**Putative membrane protein (PA14_27070), Pseudomonas aeruginosa**

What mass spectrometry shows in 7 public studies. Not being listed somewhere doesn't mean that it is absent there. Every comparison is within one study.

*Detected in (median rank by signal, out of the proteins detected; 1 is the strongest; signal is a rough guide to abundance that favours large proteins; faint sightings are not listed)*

* pellicle biofilm  rank 520 of 1800 (1 study)
* cultured cells  rank 1600 of 2700 (5 studies, 1200 to 1800)

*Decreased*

* nutrient-replete growth vs 48 h nitrogen starvation [Pseudomonas aeruginosa UCBPP-PA14 cells in MOPS minimal medium]: 2.2-fold (n=4)
* 3 h vs 1 h of growth [Pseudomonas aeruginosa PA14 liquid cultures]: 2.4-fold (n=4)